# A0A0K8RHV4, Putative microplusin in Ixodes ricinus

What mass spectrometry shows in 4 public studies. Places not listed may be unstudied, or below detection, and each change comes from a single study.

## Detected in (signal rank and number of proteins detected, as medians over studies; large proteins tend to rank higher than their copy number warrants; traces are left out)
hemocytes  rank 2 of 220 (1 study)
eggs  rank 20 of 210 (1 study)
midgut  rank 180 of 930 (2 studies, 160 to 200)

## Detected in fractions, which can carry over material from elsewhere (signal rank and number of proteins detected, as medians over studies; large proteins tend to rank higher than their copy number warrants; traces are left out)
hemolymph plasma, blood plasma  rank 3 of 310 (1 study)

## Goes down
3 days of feeding vs unfed, in midgut of adult female Ixodes ricinus ticks: 3.6× (n=3)
5 days of feeding vs unfed, in midgut of adult female Ixodes ricinus ticks: 2.7× (n=3)
4 days after detachment vs unfed, in midgut of adult female Ixodes ricinus ticks: 1.8× (n=3)
6 days after detachment vs unfed, in midgut of adult female Ixodes ricinus ticks: 1.9× (n=3)
11 days after detachment vs unfed, in midgut of adult female Ixodes ricinus ticks: 9.3× (n=3)